== Danio rerio Galactocerebrosidase (galcb) [Q7ZUD5] ==

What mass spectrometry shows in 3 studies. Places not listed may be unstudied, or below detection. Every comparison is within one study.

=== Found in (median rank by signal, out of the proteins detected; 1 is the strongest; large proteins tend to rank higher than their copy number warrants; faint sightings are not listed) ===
gastrointestinal tract [rank 860 of 1700 (1 study)]
larval trunk [rank 4300 of 6800 (1 study)]

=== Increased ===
day 14 (stationary phase) vs day 8 (exponential phase), in zebrafish PAC2 embryonic cell line cultured cells: 1.7x (n=4)
day 18 (early stationary phase) vs day 7 (mid-exponential phase), in zebrafish PAC2 embryonic cell line cultured cells: 3.2x (n=3)